Arabidopsis thaliana RABA5C Ras-related protein RABA5c

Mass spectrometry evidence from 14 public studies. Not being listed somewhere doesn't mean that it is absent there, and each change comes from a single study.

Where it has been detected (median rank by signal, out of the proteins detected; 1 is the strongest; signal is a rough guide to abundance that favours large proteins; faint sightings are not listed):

• cultured cells; #1900 of 4700 (2 studies, 720 to 3100)
• shoot; #2100 of 5200 (2 studies, 1700 to 2600)
• seed; #2600 of 7800 (1 study)
• cell suspension culture; #2200 of 4800 (1 study)
• seedling; #2000 of 3800 (3 studies, 1500 to 2200)
• leaf epidermis (Arabidopsis thaliana with Fusarium graminearum); #2300 of 3600 (1 study)
• leaf; #2400 of 3700 (1 study)
• whole plant; #4700 of 7700 (2 studies, 3300 to 6200)

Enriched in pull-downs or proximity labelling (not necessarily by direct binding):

• streptavidin pull-downs from roots of Arabidopsis thaliana seedlings fed biotin; CASP1-TurboID vs cytosolic TurboID: 10x (n=3)